Title: Bos taurus TM7SF2 Delta(14)-sterol reductase TM7SF2

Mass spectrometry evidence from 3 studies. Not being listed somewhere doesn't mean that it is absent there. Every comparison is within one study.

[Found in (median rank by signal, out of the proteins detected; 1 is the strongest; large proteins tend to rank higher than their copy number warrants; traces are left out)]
- granulosa cells  #1900 of 4100 (1 study)
- myoblasts  #2500 of 4800 (1 study)

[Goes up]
- corpus luteum of German Fleckvieh dairy cows | estrous cycle day 8-12 vs day 5-7 | 2.5x (n=8)
- primary bovine myoblast lines derived from skeletal muscle and expanded in culture | conventional differentiation medium vs undifferentiated myoblasts in myoblast medium | 5.3x (n=2)